Title: Glycosylation-dependent cell adhesion molecule 1 (Glycam1) in Mus musculus [Q02596]

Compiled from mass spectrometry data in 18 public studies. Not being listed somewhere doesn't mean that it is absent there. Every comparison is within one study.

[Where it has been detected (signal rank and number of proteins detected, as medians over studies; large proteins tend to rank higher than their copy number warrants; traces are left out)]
  urine: no. 36 of 420 (7 studies, 13 to 73)
  ascites: no. 310 of 1500 (2 studies, 250 to 370)
  blood plasma: no. 260 of 960 (5 studies, 220 to 510)
  blood plasma (Mus musculus with Candida albicans): no. 290 of 450 (1 study)
  cerebrospinal fluid: no. 1400 of 2200 (3 studies, 1200 to 1900)

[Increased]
  urine of mice; IL-33 (day 19) vs PBS: 2.1× (n=3)

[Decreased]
  blood plasma of C57BL/6 (Black) mice; 5 days after Trypanosoma brucei brucei infection vs before infection, in control Black mice: 5.9× (n=4)
  blood plasma of C57BL/6 (Black) mice; 12 days after Trypanosoma brucei brucei infection vs before infection, in control Black mice: 4.8× (n=3)
  blood plasma of haptoglobin-knockout mice; 12 days after Trypanosoma brucei brucei infection vs before infection, in haptoglobin-knockout mice: 2.8× (n=3)
  24 h urine collections from adult LRP2(fl/fl);apoE-Cre mice; proximal tubule megalin deletion vs Cre-negative control, before cardiac arrest and CPR: 8.2× (n=2)